Rap1b, Ras-related protein Rap-1b in Mus musculus (entries 1 to 245 of 490)

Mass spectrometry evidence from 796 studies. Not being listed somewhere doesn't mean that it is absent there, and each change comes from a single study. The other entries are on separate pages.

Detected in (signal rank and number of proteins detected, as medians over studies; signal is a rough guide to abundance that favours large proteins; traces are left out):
peritoneal macrophages [rank 67 of 6800 (1 study)]
circle of Willis [rank 65 of 4000 (1 study)]
liver-recruited macrophages [rank 93 of 4600 (1 study)]
cerebral microvessels [rank 68 of 2300 (1 study)]
visceral adipose tissue [rank 140 of 8700 (1 study)]
cultured microglia [rank 120 of 7000 (1 study)]
subcutaneous adipose tissue [rank 150 of 8700 (1 study)]
hepatoma cells [rank 150 of 8600 (1 study)]
Hoxb8-derived neutrophils [rank 110 of 3900 (1 study)]
splenic red pulp macrophages [rank 150 of 6400 (1 study)]
blood myeloid cells [rank 160 of 6000 (1 study)]
E0771 cells [rank 160 of 6000 (1 study)]
superior mesenteric artery [rank 110 of 2400 (1 study)]
γδT17 cells [rank 180 of 6100 (1 study)]
liver sinusoidal endothelial cells [rank 180 of 6500 (1 study)]
bone marrow neutrophils [rank 150 of 4000 (3 studies, 120 to 290)]
tenocytes [rank 180 of 6200 (1 study)]
natural killer cells [rank 160 of 4600 (2 studies, 150 to 170)]
microglia [rank 180 of 5600 (10 studies, middle half 73 to 340)]
lung [rank 180 of 5400 (20 studies, middle half 98 to 480)]
Hoxb8-derived macrophages [rank 180 of 5100 (2 studies, 110 to 260)]
adipose tissue [rank 220 of 6500 (1 study)]
gonadal white adipocytes [rank 240 of 7600 (1 study)]
peritoneal exudate cells [rank 190 of 4700 (1 study)]
naive CD8+ T cells [rank 190 of 4700 (2 studies, 150 to 230)]
liver endothelial cells [rank 180 of 4100 (1 study)]
inhibitory forebrain neurons [rank 180 of 3800 (1 study)]
activated splenocytes [rank 220 of 5000 (1 study)]
spleen [rank 240 of 6300 (12 studies, middle half 140 to 360)]
naive CD4+ T cells [rank 190 of 3500 (4 studies, 180 to 410)]
peritoneal mast cells [rank 230 of 4700 (1 study)]
hematopoietic progenitor cells [rank 280 of 6600 (1 study)]
back skin dermis [rank 150 of 1900 (1 study)]
Y1 cells [rank 210 of 3400 (1 study)]
pancreatic cancer cells [rank 310 of 7100 (1 study)]
C2C12 cells [rank 290 of 6100 (2 studies, 280 to 300)]
bone marrow [rank 250 of 4400 (4 studies, 50 to 410)]
3T3-L1 adipocytes [rank 210 of 3000 (1 study)]
ear dermis [rank 180 of 2000 (1 study)]
brain endothelial cells [rank 250 of 3700 (6 studies, 140 to 1500)]
Hoxb8 progenitor cells [rank 290 of 4800 (1 study)]
immortalized macrophages [rank 260 of 3400 (2 studies, 170 to 350)]
cortical thymic epithelial cells [rank 240 of 2900 (1 study)]
bone marrow-derived macrophages [rank 260 of 3600 (13 studies, middle half 200 to 810)]
marginal zone B cells [rank 310 of 4900 (1 study)]
splenic marginal zone B cells [rank 310 of 4900 (1 study)]
aorta [rank 270 of 3600 (5 studies, 74 to 860)]
kidney glomerulus [rank 430 of 8800 (1 study)]
IMG microglial cells [rank 410 of 7700 (2 studies, 360 to 470)]
spinal cord macrophages [rank 430 of 8400 (1 study)]
cultured hippocampal neurons [rank 330 of 4400 (1 study)]
pulmonary artery smooth muscle cells [rank 240 of 2200 (1 study)]
lung neutrophils [rank 320 of 4000 (2 studies, 170 to 470)]
stomach [rank 460 of 7700 (3 studies, 230 to 1100)]
macrophages [rank 390 of 5500 (2 studies, 330 to 450)]
bone marrow-derived macrophages (Mus musculus with Mycobacterium avium) [rank 250 of 2100 (1 study)]
bone marrow-derived dendritic cells [rank 290 of 2900 (2 studies, 250 to 330)]
pancreatic islets [rank 400 of 5500 (7 studies, 82 to 600)]
preosteoclasts [rank 410 of 5600 (1 study)]
intestinal epithelial cells [rank 460 of 7300 (1 study)]
bone marrow-derived dendritic cells (Mus musculus with Murine coronavirus) [rank 280 of 2600 (1 study)]
cytotoxic T cells [rank 450 of 6600 (5 studies, 280 to 1500)]
Th2 cells [rank 470 of 7200 (2 studies, 430 to 510)]
hippocampal graft (Homo sapiens with Mus musculus) [rank 490 of 7600 (1 study)]
colon (Mus musculus with Citrobacter rodentium) [rank 390 of 4700 (1 study)]
bone marrow monocytes [rank 370 of 4100 (1 study)]
induced regulatory T cells [rank 360 of 3800 (1 study)]
RAW264.7 cells (Mus musculus with Streptococcus suis) [rank 310 of 2800 (1 study)]
CD8+ T cells [rank 480 of 6500 (15 studies, middle half 260 to 670)]
glomeruli [rank 580 of 9700 (1 study)]
midbrain [rank 440 of 5100 (1 study)]
right atrium [rank 460 of 5500 (1 study)]
splenic CD4+ T cells [rank 260 of 1700 (1 study)]
CD4+ T cells [rank 510 of 6600 (8 studies, middle half 290 to 610)]
pluripotent stem cells [rank 530 of 7000 (1 study)]
large intestine [rank 560 of 7300 (1 study)]
activated B cells [rank 580 of 7800 (2 studies, 420 to 730)]
hematopoietic stem cells [rank 500 of 5100 (2 studies, 78 to 920)]
muscle-tendon junction [rank 410 of 3400 (1 study)]
mIMCD-3 cells [rank 510 of 5100 (2 studies, 280 to 730)]
dorsal root ganglion macrophages [rank 310 of 1900 (1 study)]
mixed forebrain culture [rank 420 of 3300 (1 study)]
cortical GFP-negative cells [rank 460 of 3900 (2 studies, 420 to 500)]
synovial fluid [rank 320 of 2000 (1 study)]
cortical cultures [rank 480 of 4200 (1 study)]
osteoclasts [rank 430 of 3400 (1 study)]
AML cells [rank 550 of 5600 (1 study)]
striatum [rank 510 of 4700 (9 studies, middle half 350 to 720)]
ventral mesencephalon [rank 280 of 1500 (1 study)]
T-cell blasts [rank 480 of 4100 (1 study)]
ascites [rank 290 of 1500 (2 studies, 280 to 300)]
subcutaneous white adipose tissue [rank 590 of 6100 (3 studies, 380 to 1300)]
skin fibroblasts [rank 560 of 5400 (1 study)]
skin [rank 400 of 2700 (3 studies, 290 to 470)]
gonadal adipose tissue [rank 620 of 6400 (1 study)]
preMegE bone marrow progenitors [rank 500 of 4200 (1 study)]
spleen B cells [rank 610 of 5900 (2 studies, 320 to 890)]
gastric epithelial cells [rank 520 of 4400 (1 study)]
MIN6 cells [rank 720 of 8300 (1 study)]
brainstem [rank 560 of 5000 (2 studies, 200 to 930)]
Ba/F3 cells [rank 570 of 4900 (3 studies, 410 to 610)]
myeloid-derived suppressor cells [rank 150 of 340 (1 study)]
cortical cultures (Mus musculus with Human alphaherpesvirus 1) [rank 540 of 4100 (1 study)]
granulosa cells [rank 480 of 3200 (1 study)]
thoracic aorta [rank 760 of 7900 (1 study)]
cancer-associated fibroblasts [rank 640 of 5500 (1 study)]
testis [rank 660 of 5900 (7 studies, 200 to 1900)]
medial forebrain bundle [rank 340 of 1500 (1 study)]
spleen T cells [rank 500 of 3300 (1 study)]
nucleus accumbens [rank 380 of 1900 (3 studies, 320 to 930)]
corpus callosum [rank 630 of 5100 (2 studies, 400 to 860)]
kidney (Mus musculus with Mouse kidney parvovirus) [rank 400 of 2100 (1 study)]
caudate putamen [rank 340 of 1500 (1 study)]
tendon [rank 490 of 3000 (2 studies, 200 to 770)]
left atrium [rank 660 of 5500 (1 study)]
distal colon [rank 690 of 6000 (1 study)]
Paneth cells (Mus musculus with Salmonella enterica) [rank 610 of 4600 (1 study)]
Paneth cells [rank 610 of 4600 (1 study)]
germinal vesicle oocytes [rank 550 of 3800 (2 studies, 520 to 580)]
primary myoblasts [rank 590 of 4100 (1 study)]
lung adenocarcinoma cells [rank 690 of 5500 (1 study)]
intestine [rank 740 of 6000 (4 studies, 350 to 1400)]
calvarial osteoblasts [rank 680 of 4800 (1 study)]
lymph node T cells [rank 810 of 7000 (1 study)]
dorsal root ganglion [rank 860 of 7900 (3 studies, 280 to 1400)]
saliva [rank 510 of 2700 (1 study)]
astrocytes [rank 800 of 6800 (2 studies, 550 to 1100)]
ileum [rank 590 of 3600 (2 studies, 450 to 720)]
Pfa1 cells [rank 630 of 4100 (1 study)]
spinal cord neural stem cells [rank 730 of 5400 (1 study)]
lung tumor [rank 710 of 5000 (2 studies, 580 to 840)]
motor cortex [rank 460 of 2100 (1 study)]
immortalized bone marrow-derived macrophages [rank 670 of 4400 (5 studies, 210 to 1800)]
proximal colon [rank 780 of 5900 (1 study)]
B cells [rank 800 of 6000 (3 studies, 250 to 4400)]
cecum [rank 670 of 4200 (1 study)]
heart infarct border zone [rank 560 of 2900 (1 study)]
diaphragm [rank 820 of 6100 (1 study)]
aortic arch [rank 470 of 1900 (2 studies, 280 to 660)]
medial prefrontal cortex [rank 520 of 2400 (1 study)]
sublingual gland [rank 670 of 3900 (1 study)]
glomerulus [rank 690 of 4100 (4 studies, 340 to 1800)]
epididymal white adipose tissue [rank 750 of 4800 (5 studies, 530 to 1800)]
bEnd.3 cells [rank 800 of 5300 (2 studies, 480 to 1100)]
fibroblasts [rank 880 of 6400 (2 studies, 770 to 1000)]
iKras PDAC cells [rank 790 of 5100 (1 study)]
brown adipose tissue [rank 740 of 4500 (10 studies, middle half 420 to 1500)]
cortex [rank 650 of 3400 (4 studies, 210 to 1800)]
Hepa 1-6 cells [rank 880 of 6100 (2 studies, 710 to 1100)]
embryonic fibroblasts [rank 790 of 4800 (26 studies, middle half 450 to 1200)]
intestinal organoids [rank 840 of 5300 (2 studies, 830 to 860)]
prostate [rank 650 of 3100 (2 studies, 270 to 1000)]
Neuro-2a cells [rank 850 of 5200 (2 studies, 670 to 1000)]
submandibular gland [rank 740 of 3900 (1 study)]
alveolar macrophages [rank 750 of 4000 (1 study)]
mini-oocytes [rank 930 of 6000 (1 study)]
J774A.1 cells [rank 930 of 5900 (1 study)]
2-cell embryo [rank 530 of 1800 (2 studies, 440 to 610)]
forebrain [rank 520 of 1800 (1 study)]
heart left ventricle [rank 800 of 4200 (5 studies, 620 to 1900)]
MPC3 cells [rank 620 of 2500 (1 study)]
embryonic stem cells [rank 880 of 5000 (24 studies, middle half 740 to 1400)]
ovary [rank 1000 of 6900 (2 studies, 360 to 1700)]
kidney [rank 900 of 5100 (25 studies, middle half 550 to 1100)]
blood serum [rank 360 of 790 (2 studies)]
preCFU-E bone marrow progenitors [rank 850 of 4400 (1 study)]
sciatic nerve [rank 950 of 5500 (6 studies, 580 to 2800)]
primary neurons [rank 910 of 5000 (2 studies, 520 to 1300)]
hippocampal neurons [rank 1100 of 7300 (2 studies, 840 to 1400)]
ileum (Mus musculus with Schistosoma mansoni) [rank 430 of 1100 (1 study)]
lens [rank 720 of 3100 (2 studies, 510 to 940)]
jejunum [rank 970 of 5400 (3 studies, 510 to 1000)]
metaphase II oocytes [rank 530 of 1600 (1 study)]
leukemia stem cells [rank 1000 of 6100 (2 studies, 130 to 1900)]
retina [rank 810 of 3800 (10 studies, middle half 620 to 1100)]
gastruloids [rank 950 of 5000 (1 study)]
lineage-negative bone marrow cells [rank 850 of 4000 (1 study)]
lung tumor-derived cells [rank 570 of 1800 (1 study)]
T cells [rank 1100 of 6800 (2 studies, 710 to 1500)]
bronchoalveolar lavage fluid [rank 590 of 1900 (2 studies, 420 to 760)]
colon [rank 790 of 3300 (12 studies, middle half 420 to 1200)]
Renca cells [rank 420 of 920 (1 study)]
neural retina [rank 1100 of 6200 (2 studies, 680 to 1500)]
reticulocytes [rank 630 of 2000 (1 study)]
small intestine [rank 1100 of 6000 (2 studies, 640 to 1500)]
pre-B cells [rank 790 of 3100 (1 study)]
fetal liver HSPCs [rank 870 of 3800 (1 study)]
RIL-175 cells [rank 620 of 1900 (1 study)]
hippocampal slice culture [rank 600 of 1800 (1 study)]
blastocyst [rank 920 of 4200 (3 studies, 800 to 3200)]
seminal vesicle [rank 350 of 560 (1 study)]
spermatocytes [rank 1200 of 7000 (1 study)]
colonic mucus [rank 580 of 1500 (1 study)]
thymus [rank 1300 of 7800 (3 studies, 380 to 2100)]
4-cell embryo [rank 680 of 2000 (3 studies, 460 to 1500)]
right ventricle [rank 1100 of 4900 (3 studies, 740 to 1500)]
cortical neurons [rank 1100 of 5200 (8 studies, middle half 620 to 2000)]
aortic root [rank 760 of 2400 (1 study)]
BV-2 cells [rank 1200 of 6100 (4 studies, 360 to 2000)]
mesangial cells [rank 930 of 3500 (1 study)]
spinal cord stem cell cultures [rank 1100 of 4900 (1 study)]
renal proximal tubule cells [rank 720 of 2000 (1 study)]
reprogrammed hepatocytes [rank 990 of 3800 (1 study)]
cerebral cortex [rank 1200 of 5600 (12 studies, middle half 900 to 1500)]
somites [rank 1400 of 7500 (1 study)]
B16 cells [rank 1200 of 5600 (1 study)]
heart [rank 1100 of 4300 (24 studies, middle half 890 to 1800)]
1-cell embryo [rank 740 of 2000 (2 studies, 530 to 960)]
monocytic MDSCs [rank 720 of 1900 (1 study)]
oocytes [rank 990 of 3600 (5 studies, 570 to 2200)]
pericytes [rank 1200 of 5000 (1 study)]
glomerular endothelial cells [rank 1100 of 4000 (1 study)]
bone marrow inflammatory monocytes [rank 1400 of 6700 (1 study)]
CGR8 cells [rank 1300 of 6000 (1 study)]
hippocampus [rank 1100 of 4300 (36 studies, middle half 420 to 1500)]
NIH-3T3 cells [rank 1200 of 5300 (6 studies, 470 to 2700)]
anterior presomitic mesoderm [rank 1500 of 7500 (1 study)]
pancreas [rank 1500 of 7400 (2 studies, 1300 to 1700)]
cardiac outflow tract [rank 1300 of 6200 (1 study)]
neural stem cells [rank 1100 of 4000 (3 studies, 720 to 2200)]
embryonic cerebral cortex [rank 1400 of 6200 (2 studies, 680 to 2000)]
cecal submucosal edema [rank 790 of 2100 (1 study)]
retinal progenitor cells [rank 1200 of 4700 (1 study)]
Pfa1 embryonic fibroblasts [rank 760 of 1900 (1 study)]
liver [rank 1200 of 4800 (87 studies, middle half 710 to 1900)]
LLC cells [rank 1300 of 5500 (1 study)]
posterior presomitic mesoderm [rank 1500 of 7400 (1 study)]
B16-F10 cells [rank 1500 of 7400 (1 study)]
cortico-hippocampal neurons [rank 1100 of 4000 (1 study)]
morula [rank 890 of 2400 (4 studies, 720 to 2100)]
RAW264.7 cells [rank 1100 of 3800 (6 studies, 350 to 1400)]
full-grown oocytes [rank 1000 of 3200 (2 studies, 900 to 1100)]
cardiomyocytes [rank 1400 of 5800 (2 studies, 840 to 1900)]
hypothalamus [rank 1200 of 3900 (9 studies, middle half 400 to 1500)]
spermatogonia [rank 1500 of 5900 (2 studies, 1400 to 1500)]
late 2-cell embryo [rank 1400 of 5200 (2 studies, 1300 to 1500)]
8-cell embryo [rank 850 of 1900 (4 studies, 540 to 1900)]
NCU10K cells [rank 1200 of 3600 (1 study)]
neuroblastoma tumor [rank 1800 of 8200 (2 studies, 1500 to 2100)]
MutuDC cells [rank 1600 of 6400 (1 study)]
kidney cortex [rank 840 of 1700 (2 studies, 790 to 890)]
gastrocnemius muscle [rank 1400 of 4700 (2 studies, 940 to 1800)]
brain [rank 1500 of 5300 (40 studies, middle half 610 to 2200)]
small intestine epithelium [rank 1400 of 4200 (2 studies, 1100 to 1600)]
AML12 cells [rank 1300 of 4100 (3 studies, 830 to 1600)]